== Drosophila melanogaster Tsc1 LD23779p [Q9VCC9] ==

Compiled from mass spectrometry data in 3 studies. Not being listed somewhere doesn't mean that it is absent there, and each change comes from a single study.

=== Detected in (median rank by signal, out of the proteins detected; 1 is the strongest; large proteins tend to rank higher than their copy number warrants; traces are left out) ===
prepupa [#4400 of 6900 (1 study)]

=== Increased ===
Drosophila S2R+ cells; Fl(2)d knockdown vs lacZ control knockdown: 1.6× (n=4)

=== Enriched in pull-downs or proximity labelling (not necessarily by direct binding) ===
anti-GFP pull-downs from salivary glands of third instar Drosophila melanogaster larvae; MIM-Emerald pull-down vs yw control pull-down: 4.4× (n=4)